## Leishmania donovani Uncharacterized protein (LDBPK_342900)

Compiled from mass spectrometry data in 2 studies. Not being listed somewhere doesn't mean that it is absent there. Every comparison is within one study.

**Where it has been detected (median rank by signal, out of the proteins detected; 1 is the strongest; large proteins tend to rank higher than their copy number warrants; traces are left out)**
  cultured cells; #3200 of 5800 (2 studies, 2700 to 3800)

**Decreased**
  Leishmania donovani ornithine decarboxylase deletion (del-odc) promastigotes | 24 h putrescine starvation vs putrescine-supplemented 0 h | 1.6x (n=3)
  Leishmania donovani ornithine decarboxylase deletion (del-odc) promastigotes | 48 h putrescine starvation vs putrescine-supplemented 0 h | 2x (n=3)